**Vitis vinifera VIT_04s0210g00180, Isopropylmalate dehydrogenase-like domain-containing protein [F6I277]**

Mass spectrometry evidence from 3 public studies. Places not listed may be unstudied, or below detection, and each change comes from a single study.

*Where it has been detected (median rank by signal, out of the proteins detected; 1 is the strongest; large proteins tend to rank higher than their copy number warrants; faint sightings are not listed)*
young leaf	no. 710 of 2400 (1 study)
young leaf (Vitis vinifera with Grapevine red blotch virus)	no. 730 of 2400 (1 study)
leaf	no. 930 of 2900 (1 study)
leaf (Vitis vinifera with Grapevine red blotch virus)	no. 1100 of 3000 (1 study)
berry skin	no. 690 of 1000 (1 study)
leaf petiole (Vitis vinifera with Grapevine red blotch virus)	no. 1500 of 4000 (1 study)
berry mesocarp	no. 910 of 1400 (1 study)
leaf petiole	no. 1800 of 3900 (1 study)